## PRKAR2A, cAMP-dependent protein kinase type II-alpha regulatory subunit, Equus caballus

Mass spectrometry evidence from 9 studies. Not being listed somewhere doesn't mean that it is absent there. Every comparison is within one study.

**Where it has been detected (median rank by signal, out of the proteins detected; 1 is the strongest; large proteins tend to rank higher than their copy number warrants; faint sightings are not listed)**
  sperm: rank 44 of 190 (2 studies, 43 to 46)
  seminal plasma: rank 240 of 550 (1 study)
  myofibroblasts: rank 600 of 3200 (1 study)
  left ventricle: rank 620 of 2700 (1 study)
  right atrium: rank 700 of 3000 (1 study)
  left atrium: rank 710 of 2800 (2 studies, 650 to 770)
  endometrium: rank 1200 of 2000 (1 study)
  superficial digital flexor tendon: rank 2400 of 4600 (1 study)
  articular cartilage: rank 2000 of 3000 (1 study)
  deep digital flexor tendon: rank 2400 of 3900 (1 study)
  common digital extensor tendon: rank 2400 of 3800 (1 study)